# BT_1501, Major outer membrane protein OmpA, Bacteroides thetaiotaomicron

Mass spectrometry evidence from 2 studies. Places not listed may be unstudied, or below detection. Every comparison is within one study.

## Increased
* glucose-6-phosphate dehydrogenase (BT1221) deletion vs wild type — outer membrane vesicles from cultures of Bacteroides thetaiotaomicron VPI-5482 — quantified only in G6PDH deletion (n=5)
* rokA (glucokinase) deletion vs wild type — whole cells of Bacteroides thetaiotaomicron VPI-5482 — 2.8× (n=5)

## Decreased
* ppGpp0 in rokA deletion vs rokA deletion alone — whole cells of Bacteroides thetaiotaomicron VPI-5482 — 1.8× (n=5)